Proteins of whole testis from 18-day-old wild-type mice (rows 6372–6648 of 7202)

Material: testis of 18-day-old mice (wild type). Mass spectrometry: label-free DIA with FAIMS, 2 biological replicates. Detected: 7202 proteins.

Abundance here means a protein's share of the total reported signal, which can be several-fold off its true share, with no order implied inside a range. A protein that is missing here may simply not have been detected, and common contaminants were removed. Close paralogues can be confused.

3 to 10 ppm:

| gene name | protein id | name |
| --- | --- | --- |
| Abcc10 | Q8R4P9 | ATP-binding cassette sub-family C member 10 |
| Ablim1 | Q8K4G5 | Actin-binding LIM protein 1 |
| Accs | A2AIG8 | 1-aminocyclopropane-1-carboxylate synthase-like protein 1 |
| Aldh3b1 | Q80VQ0 | Aldehyde dehydrogenase family 3 member B1 |
| Ambp | Q07456 | Protein AMBP |
| Ankmy2 | Q3TPE9 | Ankyrin repeat and MYND domain-containing protein 2 |
| Anxa13 | Q99JG3 | Annexin A13 |
| Anxa8 | O35640 | Annexin A8 |
| Ap1g2 | O88512 | AP-1 complex subunit gamma-like 2 |
| Appbp2 | Q9DAX9 | Amyloid protein-binding protein 2 |
| Arhgap31 | A6X8Z5 | Rho GTPase-activating protein 31 |
| Arhgef6 | Q8K4I3 | Rho guanine nucleotide exchange factor 6 |
| Arid4b | A2CG63 | AT-rich interactive domain-containing protein 4B |
| Arsk | Q9D2L1 | Arylsulfatase K |
| Asf1a | Q9CQE6 | Histone chaperone ASF1A |
| Atf7 | Q8R0S1 | Cyclic AMP-dependent transcription factor ATF-7 |
| Atg9a | Q68FE2 | Autophagy-related protein 9A |
| Atp13a2 | Q9CTG6 | Polyamine-transporting ATPase 13A2 |
| Atp2c1 | Q80XR2 | Calcium-transporting ATPase type 2C member 1 |
| Atxn3 | Q9CVD2 | Ataxin-3 |
| B4galt3 | Q91YY2 | Beta-1,4-galactosyltransferase 3 |
| Bag4 | Q8CI61 | BAG family molecular chaperone regulator 4 |
| Banp | Q8VBU8 | Protein BANP |
| Bend2 | A0A140LIQ5 | Predicted gene 15262 |
| Bin3 | Q9JI08 | Bridging integrator 3 |
| Bloc1s2 | Q9CWG9 | Biogenesis of lysosome-related organelles complex 1 subunit 2 |
| Bnip3l | Q9Z2F7 | BCL2/adenovirus E1B 19 kDa protein-interacting protein 3-like |
| Brca1 | P48754 | Breast cancer type 1 susceptibility protein homolog |
| Camk1d | Q8BW96 | Calcium/calmodulin-dependent protein kinase type 1D |
| Camsap2 | Q8C1B1 | Calmodulin-regulated spectrin-associated protein 2 |
| Capn10 | Q9ESK3 | Calpain-10 |
| Ccnl1 | Q52KE7 | Cyclin-L1 |
| Cd47 | Q61735 | Leukocyte surface antigen CD47 |
| Cd93 | O89103 | Complement component C1q receptor |
| Cdca8 | Q8BHX3 | Borealin |
| Cdin1 | Q3U4G0 | CDAN1-interacting nuclease 1 |
| Cdk5rap2 | Q8K389 | CDK5 regulatory subunit-associated protein 2 |
| Cep83 | Q9D5R3 | Centrosomal protein of 83 kDa |
| Ces1d | Q8VCT4 | Carboxylesterase 1D |
| Cetn2 | Q9R1K9 | Centrin-2 |
| Chtf8 | P0CG15 | Chromosome transmission fidelity protein 8 homolog |
| Cnksr3 | Q8BMA3 | Connector enhancer of kinase suppressor of ras 3 |
| Cradd | O88843 | Death domain-containing protein CRADD |
| Crls1 | Q80ZM8 | Cardiolipin synthase (CMP-forming) |
| Csrp2 | P97314 | Cysteine and glycine-rich protein 2 |
| Cst6 | Q9D1B1 | Cystatin E/M |
| Ct55 | Q14BQ3 | Cancer/testis antigen 55 |
| Cyb5r4 | Q3TDX8 | Cytochrome b5 reductase 4 |
| Dalrd3 | Q6PJN8 | DALR anticodon-binding domain-containing protein 3 |
| Dcaf4 | A0A1Y7VNZ0 | DDB1 and CUL4 associated factor 4 |
| Ddrgk1 | Q80WW9 | DDRGK domain-containing protein 1 |
| Ddx28 | Q9CWT6 | Probable ATP-dependent RNA helicase DDX28 |
| Dennd1a | Q8K382 | DENN domain-containing protein 1A |
| Dennd6a | Q8BH65 | Protein DENND6A |
| Dgkz | Q80UP3 | Diacylglycerol kinase zeta |
| Dnah8 | Q91XQ0 | Dynein axonemal heavy chain 8 |
| Dnaja4 | Q9JMC3 | DnaJ homolog subfamily A member 4 |
| Dnajb9 | Q9QYI6 | DnaJ homolog subfamily B member 9 |
| Dnajc25 | A2ALW5 | DnaJ homolog subfamily C member 25 |
| Dnttip1 | Q99LB0 | Deoxynucleotidyltransferase terminal-interacting protein 1 |
| Dpp8 | Q80YA7 | Dipeptidyl peptidase 8 |
| Dpy19l3 | Q71B07 | Protein C-mannosyl-transferase DPY19L3 |
| Dtl | Q3TLR7 | Denticleless protein homolog |
| Dus2 | Q9D7B1 | tRNA-dihydrouridine(20) synthase [NAD(P)+]-like |
| Dusp12 | Q9D0T2 | Dual specificity protein phosphatase 12 |
| Dync2i1 | Q8C761 | Cytoplasmic dynein 2 intermediate chain 1 |
| Dynlrb2 | Q9DAJ5 | Dynein light chain roadblock-type 2 |
| Dynlt2b | Q9CQ66 | Dynein light chain Tctex-type protein 2B |
| Elp6 | Q8BK75 | Elongator complex protein 6 |
| Eml1 | Q05BC3 | Echinoderm microtubule-associated protein-like 1 |
| Enthd1 | E9Q1Z2 | ENTH domain containing 1 |
| F12 | Q80YC5 | Coagulation factor XII |
| Fam114a1 | Q9D281 | Protein Noxp20 |
| Fars2 | Q99M01 | Phenylalanine--tRNA ligase, mitochondrial |
| Fbh1 | Q8K2I9 | F-box DNA helicase 1 |
| Fbxo27 | Q6DIA9 | F-box only protein 27 |
| Fbxo28 | Q8BIG4 | F-box only protein 28 |
| Fundc1 | Q9DB70 | FUN14 domain-containing protein 1 |
| Ganc | Q8BVW0 | Neutral alpha-glucosidase C |
| Gatb | Q99JT1 | Glutamyl-tRNA(Gln) amidotransferase subunit B, mitochondrial |
| Gbp3 | Q61107 | Guanylate-binding protein 3 |
| Gcfc2 | Q8BKT3 | Intron Large complex component GCFC2 |
| Gga3 | Q8BMI3 | ADP-ribosylation factor-binding protein GGA3 |
| Ggnbp2 | Q5SV77 | Gametogenetin-binding protein 2 |
| Gnb4 | P29387 | Guanine nucleotide-binding protein subunit beta-4 |
| Gpbp1 | Q6NXH3 | Vasculin |
| Grip1 | Q925T6 | Glutamate receptor-interacting protein 1 |
| Gsdme | Q9Z2D3 | Gasdermin-E |
| Gtpbp10 | Q8K013 | GTP-binding protein 10 |
| Gtpbp3 | Q923K4 | 5-taurinomethyluridine-[tRNA] synthase subunit GTPB3, mitochondrial |
| Gtpbp6 | Q3U6U5 | Putative GTP-binding protein 6 |
| Gtsf1 | Q9DAN6 | Gametocyte-specific factor 1 |
| Haus2 | Q9CQS9 | HAUS augmin-like complex subunit 2 |
| Hax1 | O35387 | HCLS1-associated protein X-1 |
| Hemk2 | Q6SKR2 | Methyltransferase HEMK2 |
| Hgfac | Q9R098 | Hepatocyte growth factor activator serine protease |
| Hif1an | Q8BLR9 | Hypoxia-inducible factor 1-alpha inhibitor |
| Homer3 | Q99JP6 | Homer protein homolog 3 |
| Hpgd | Q8VCC1 | 15-hydroxyprostaglandin dehydrogenase [NAD(+)] |
| Hps3 | Q91VB4 | BLOC-2 complex member HPS3 |
| Hus1 | Q8BQY8 | Checkpoint protein HUS1 |
| Ift57 | Q8BXG3 | Intraflagellar transport protein 57 homolog |
| Ift70a2/Ift70a1/Ift70b | A2AKQ8 | Intraflagellar transport protein 70A2 |
| Ikbkg | O88522 | NF-kappa-B essential modulator |
| Inhbb | Q04999 | Inhibin beta B chain |
| Inpp4a | Q9EPW0 | Inositol polyphosphate-4-phosphatase type I A |
| Itpkc | Q7TS72 | Inositol-trisphosphate 3-kinase C |
| Jmjd1c | Q69ZK6 | Probable JmjC domain-containing histone demethylation protein 2C |
| Kansl2 | Q8BQR4 | KAT8 regulatory NSL complex subunit 2 |
| Kbtbd2 | G3X9X1 | Kelch repeat and BTB domain-containing protein 2 |
| Kctd9 | Q80UN1 | BTB/POZ domain-containing protein KCTD9 |
| Kif27 | Q7M6Z4 | Kinesin-like protein KIF27 |
| Kit | P05532 | Mast/stem cell growth factor receptor Kit |
| Klhl22 | Q99JN2 | Kelch-like protein 22 |
| Kmt2d | Q6PDK2 | Histone-lysine N-methyltransferase 2D |
| Kptn | Q8VCX6 | KICSTOR complex protein kaptin |
| Lpgat1 | Q91YX5 | Acyl-CoA:lysophosphatidylglycerol acyltransferase 1 |
| Lpin3 | Q99PI4 | Phosphatidate phosphatase LPIN3 |
| Lsp1 | P19973 | Lymphocyte-specific protein 1 |
| Mapk8ip3 | Q9ESN9 | C-Jun-amino-terminal kinase-interacting protein 3 |
| Marchf7 | Q9WV66 | E3 ubiquitin-protein ligase MARCHF7 |
| Mark1 | Q8VHJ5 | Serine/threonine-protein kinase MARK1 |
| Mast3 | Q3U214 | Microtubule-associated serine/threonine-protein kinase 3 |
| Max | P28574 | Protein max |
| Mbip | Q99LQ1 | MAP3K12-binding inhibitory protein 1 |
| Mblac2 | Q8BL86 | Acyl-coenzyme A thioesterase MBLAC2 |
| Med16 | Q6PGF3 | Mediator of RNA polymerase II transcription subunit 16 |
| Mgll | O35678 | Monoglyceride lipase |
| Mical2 | Q8BML1 | [F-actin]-monooxygenase MICAL2 |
| Micall1 | Q8BGT6 | MICAL-like protein 1 |
| Micall2 | Q3TN34 | MICAL-like protein 2 |
| Mlh1 | Q9JK91 | DNA mismatch repair protein Mlh1 |
| Mllt10 | O54826 | Protein AF-10 |
| Mon1b | Q8BMQ8 | Vacuolar fusion protein MON1 homolog B |
| Mrc2 | Q64449 | C-type mannose receptor 2 |
| Mrpl54 | Q9CPW3 | Large ribosomal subunit protein mL54 |
| Mtfr2 | Q8VED8 | Mitochondrial fission regulator 2 |
| Mtmr10 | Q7TPM9 | Myotubularin-related protein 10 |
| Mtrf1 | Q8K126 | Peptide chain release factor 1, mitochondrial |
| Myh7 | Q91Z83 | Myosin-7 |
| N4bp2l1 | Q3V2Q8 | NEDD4-binding protein 2-like 1 |
| Naaladl2 | A0A0N4SUJ3 | N-acetylated alpha-linked acidic dipeptidase-like 2 |
| Nbea | Q9EPN1 | Neurobeachin |
| Ndc80 | Q9D0F1 | Kinetochore protein NDC80 homolog |
| Nedd1 | P33215 | Protein NEDD1 |
| Nfkb2 | Q9WTK5 | Nuclear factor NF-kappa-B p100 subunit |
| Nfkbia | Q9Z1E3 | NF-kappa-B inhibitor alpha |
| Nfrkb | Q6PIJ4 | Nuclear factor related to kappa-B-binding protein |
| Ninj1 | O70131 | Ninjurin-1 |
| Ninl | Q6ZQ12 | Ninein-like protein |
| Nmnat1 | Q9EPA7 | Nicotinamide/nicotinic acid mononucleotide adenylyltransferase 1 |
| Nob1 | Q8BW10 | RNA-binding protein NOB1 |
| Notch2 | O35516 | Neurogenic locus notch homolog protein 2 |
| Nr2c2ap | Q3TV70 | Nuclear receptor 2C2-associated protein |
| Nr3c1 | P06537 | Glucocorticoid receptor |
| Nrbf2 | Q8VCQ3 | Nuclear receptor-binding factor 2 |
| Nudt15 | Q8BG93 | Nucleotide triphosphate diphosphatase NUDT15 |
| Nudt8 | Q9CR24 | Mitochondrial coenzyme A diphosphatase NUDT8 |
| Nup42 | Q8CIC2 | Nucleoporin NUP42 |
| Nup62cl | A2AG10 | Nucleoporin 62 C-terminal like |
| Ocrl | Q6NVF0 | Inositol polyphosphate 5-phosphatase OCRL |
| Omp | Q64288 | Olfactory marker protein |
| Osbpl5 | Q9ER64 | Oxysterol-binding protein-related protein 5 |
| Pabir1 | Q9DB52 | P2R1A-PPP2R2A-interacting phosphatase regulator 1 |
| Pacsin3 | Q99JB8 | Protein kinase C and casein kinase II substrate protein 3 |
| Palld | Q9ET54 | Palladin |
| Paxip1 | Q6NZQ4 | PAX-interacting protein 1 |
| Pcnx3 | Q8VI59 | Pecanex-like protein 3 |
| Peg3 | Q3URU2 | Paternally-expressed gene 3 protein |
| Pex7 | P97865 | Peroxisomal targeting signal 2 receptor |
| Phkb | Q7TSH2 | Phosphorylase b kinase regulatory subunit beta |
| Phldb1 | Q6PDH0 | Pleckstrin homology-like domain family B member 1 |
| Pigo | Q9JJI6 | GPI ethanolamine phosphate transferase 3, catalytic subunit |
| Pip5k1c | O70161 | Phosphatidylinositol 4-phosphate 5-kinase type-1 gamma |
| Plekha1 | Q8BUL6 | Pleckstrin homology domain-containing family A member 1 |
| Plekha3 | Q9ERS4 | Pleckstrin homology domain-containing family A member 3 |
| Plppr4 | Q7TME0 | Phospholipid phosphatase-related protein type 4 |
| Polg | P54099 | DNA polymerase subunit gamma-1 |
| Ppl | Q9R269 | Periplakin |
| Ppp2r3d | Q9Z176 | Serine/threonine-protein phosphatase 2A regulatory subunit B'' subunit delta |
| Prdm2 | A2A7B5 | PR domain containing 2, with ZNF domain |
| Prex1 | Q69ZK0 | Phosphatidylinositol 3,4,5-trisphosphate-dependent Rac exchanger 1 protein |
| Prss35 | Q8C0F9 | Inactive serine protease 35 |
| Pter | Q60866 | N-acetyltaurine hydrolase |
| Ptp4a1 | Q63739 | Protein tyrosine phosphatase type IVA 1 |
| Ptpn14 | Q62130 | Tyrosine-protein phosphatase non-receptor type 14 |
| Q5XFZ0 | Q5XFZ0 | UPF0711 protein C18orf21 homolog |
| Q91WD4 | Q91WD4 | UPF0415 protein C7orf25 homolog |
| Q9D937 | Q9D937 | Uncharacterized protein C11orf98 homolog |
| Rab11fip4 | Q8BQP8 | Rab11 family-interacting protein 4 |
| Rab8a | P55258 | Ras-related protein Rab-8A |
| Ranbp17 | Q99NF8 | Ran-binding protein 17 |
| Rara | P11416 | Retinoic acid receptor alpha |
| Rffl | Q6ZQM0 | E3 ubiquitin-protein ligase rififylin |
| Rhox2g | L7MUB9 | Reproductive homeobox 2G |
| Ric1 | Q69ZJ7 | Guanine nucleotide exchange factor subunit RIC1 |
| Rlim | Q9WTV7 | E3 ubiquitin-protein ligase RLIM |
| Rnd2 | Q9QYM5 | Rho-related GTP-binding protein RhoN |
| Rnf25 | Q9QZR0 | E3 ubiquitin-protein ligase RNF25 |
| Rreb1 | Q3UH06 | Ras-responsive element-binding protein 1 |
| Rubcn | Q80U62 | Run domain Beclin-1-interacting and cysteine-rich domain-containing protein |
| Saa4 | P31532 | Serum amyloid A-4 protein |
| Sdhaf1 | Q3U276 | Succinate dehydrogenase assembly factor 1, mitochondrial |
| Sdhaf4 | Q8BTE0 | Succinate dehydrogenase assembly factor 4, mitochondrial |
| Senp2 | Q91ZX6 | Sentrin-specific protease 2 |
| Serac1 | Q3U213 | Protein SERAC1 |
| Sf3b4 | Q8QZY9 | Splicing factor 3B subunit 4 |
| Sfmbt2 | Q5DTW2 | Scm-like with four MBT domains protein 2 |
| Sh3bp1 | P55194 | SH3 domain-binding protein 1 |
| Sh3bp2 | Q06649 | SH3 domain-binding protein 2 |
| Sh3kbp1 | Q8R550 | SH3 domain-containing kinase-binding protein 1 |
| Sirt4 | Q8R216 | NAD-dependent protein lipoamidase sirtuin-4, mitochondrial |
| Sirt6 | P59941 | NAD-dependent protein deacylase sirtuin-6 |
| Skap2 | Q3UND0 | Src kinase-associated phosphoprotein 2 |
| Slc25a15 | Q9WVD5 | Mitochondrial ornithine transporter 1 |
| Slc30a4 | O35149 | Probable proton-coupled zinc antiporter SLC30A4 |
| Slc7a8 | Q9QXW9 | Large neutral amino acids transporter small subunit 2 |
| Smcr8 | Q3UMB5 | Guanine nucleotide exchange protein SMCR8 |
| Smg8 | Q8VE18 | Nonsense-mediated mRNA decay factor SMG8 |
| Smoc2 | Q8CD91 | SPARC-related modular calcium-binding protein 2 |
| Smtn | Q921U8 | Smoothelin |
| Smurf2 | A2A5Z6 | E3 ubiquitin-protein ligase SMURF2 |
| Snx30 | Q8CE50 | Sorting nexin-30 |
| Sox8 | Q04886 | Transcription factor SOX-8 |
| Sp1 | O89090 | Transcription factor Sp1 |
| Spag5 | Q7TME2 | Sperm-associated antigen 5 |
| Spart | Q8R1X6 | Spartin |
| Sphk1 | Q8CI15 | Sphingosine kinase 1 |
| Spint2 | Q9WU03 | Kunitz-type protease inhibitor 2 |
| Spire2 | Q8K1S6 | Protein spire homolog 2 |
| Sqle | P52019 | Squalene monooxygenase |
| Ssh1 | Q76I79 | Protein phosphatase Slingshot homolog 1 |
| Star | P51557 | Steroidogenic acute regulatory protein, mitochondrial |
| Stat2 | Q9WVL2 | Signal transducer and activator of transcription 2 |
| Stat5a | P42230 | Signal transducer and activator of transcription 5A |
| Tafazzin | Q91WF0 | Tafazzin |
| Tbc1d12 | Q6A039 | TBC1 domain family member 12 |
| Tdrd6 | P61407 | Tudor domain-containing protein 6 |
| Tead1 | P30051 | Transcriptional enhancer factor TEF-1 |
| Tent4b | Q68ED3 | Terminal nucleotidyltransferase 4B |
| Tfdp1 | Q08639 | Transcription factor Dp-1 |
| Timm17a | Q9Z0V8 | Mitochondrial import inner membrane translocase subunit Tim17-A |
| Tmcc3 | Q8R310 | Transmembrane and coiled-coil domain protein 3 |
| Tmem201 | A2A8U2 | Transmembrane protein 201 |
| Tmem222 | Q8BVA2 | Transmembrane protein 222 |
| Tmem259 | Q8CIV2 | Membralin |
| Tor2a | Q8R1J9 | Torsin-2A |
| Tp53bp2 | Q8CG79 | Apoptosis-stimulating of p53 protein 2 |
| Tpgs1 | Q99MS8 | Tubulin polyglutamylase complex subunit 1 |
| Trdmt1 | O55055 | tRNA (cytosine(38)-C(5))-methyltransferase |
| Trerf1 | Q8BXJ2 | Transcriptional-regulating factor 1 |
| Trim3 | Q9R1R2 | Tripartite motif-containing protein 3 |
| Trpm4 | Q7TN37 | Transient receptor potential cation channel subfamily M member 4 |
| Trub1 | Q8C0D0 | Pseudouridylate synthase TRUB1 |
| Tsen54 | Q8C2A2 | tRNA-splicing endonuclease subunit Sen54 |
| Ttc12 | Q8BW49 | Tetratricopeptide repeat protein 12 |
| Ttc14 | Q9CSP9 | Tetratricopeptide repeat protein 14 |
| Tubgcp5 | Q8BKN5 | Gamma-tubulin complex component 5 |
| Tysnd1 | Q9DBA6 | Peroxisomal leader peptide-processing protease |
| Ubash3a | Q3V3E1 | Ubiquitin-associated and SH3 domain-containing protein A |
| Ugcg | O88693 | Ceramide glucosyltransferase |
| Unk | Q8BL48 | RING finger protein unkempt homolog |
| Uqcc5 | Q8C1Q6 | Ubiquinol-cytochrome c reductase complex assembly factor 5 |
| Usp37 | Q8C0R0 | Ubiquitin carboxyl-terminal hydrolase 37 |
| Usp38 | Q8BW70 | Ubiquitin carboxyl-terminal hydrolase 38 |
| Vps37b | Q8R0J7 | Vacuolar protein sorting-associated protein 37B |
| Vps37c | Q8R105 | Vacuolar protein sorting-associated protein 37C |
| Wdr53 | Q9DB94 | WD repeat-containing protein 53 |
| Zc2hc1a | Q8BJH1 | Zinc finger C2HC domain-containing protein 1A |
| Zdhhc20 | Q5Y5T1 | Palmitoyltransferase ZDHHC20 |
| Zeb1 | Q64318 | Zinc finger E-box-binding homeobox 1 |
| Zfand1 | Q8BFR6 | AN1-type zinc finger protein 1 |
| Zfc3h1 | B2RT41 | Zinc finger, C3H1-type containing |
| Zfp217 | Q3U0X6 | Zinc finger protein 217 |
| Znf451 | Q8C0P7 | E3 SUMO-protein ligase ZNF451 |
| Znf541 | Q0GGX2 | Zinc finger protein 541 |
| Znf830 | Q8R1N0 | Zinc finger protein 830 |